## Myo18b, Myosin XVIIIb in Rattus norvegicus

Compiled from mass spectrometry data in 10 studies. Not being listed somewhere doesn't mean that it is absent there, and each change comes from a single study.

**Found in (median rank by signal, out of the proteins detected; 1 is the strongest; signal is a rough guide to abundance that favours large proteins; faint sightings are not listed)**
  primitive heart tube [no. 950 of 7100 (1 study)]
  atrial cardiomyocytes [no. 1800 of 4400 (1 study)]
  heart left ventricle [no. 1800 of 3300 (2 studies, 1400 to 2300)]
  right ventricle [no. 2600 of 5300 (1 study)]
  left ventricle [no. 2800 of 5400 (1 study)]
  heart [no. 3000 of 6400 (3 studies, 930 to 3100)]
  right atrium [no. 3000 of 5700 (1 study)]
  left atrium [no. 3000 of 5600 (1 study)]
  R28 cells [no. 2600 of 4200 (1 study)]

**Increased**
  hearts of young Sprague-Dawley rats, males and females pooled | doxorubicin vs saline | 1.6-fold (n=6)